bola1, BolA family member 1, Danio rerio

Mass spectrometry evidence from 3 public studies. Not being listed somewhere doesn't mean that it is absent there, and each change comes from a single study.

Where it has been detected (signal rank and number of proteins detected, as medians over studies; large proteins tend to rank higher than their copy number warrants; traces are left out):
- larval trunk | #3500 of 6800 (1 study)
- ventricle | #3100 of 5000 (1 study)
- larva | #3700 of 6000 (1 study)
- atrium | #3500 of 5300 (1 study)